Title: SLC25A4 (ADP/ATP translocase) in Macaca fascicularis [A0A2K5V3Q3]

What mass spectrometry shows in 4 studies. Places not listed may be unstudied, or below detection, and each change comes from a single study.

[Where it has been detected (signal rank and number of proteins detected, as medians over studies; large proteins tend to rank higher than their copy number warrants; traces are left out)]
spinal cord: #320 of 5200 (1 study)
liver: #380 of 4300 (1 study)
cerebral cortex: #560 of 5300 (1 study)
sperm: #400 of 1500 (1 study)

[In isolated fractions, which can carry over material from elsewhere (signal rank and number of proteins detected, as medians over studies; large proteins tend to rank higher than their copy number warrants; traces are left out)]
cerebral cortex, synaptosomes: #330 of 7900 (1 study)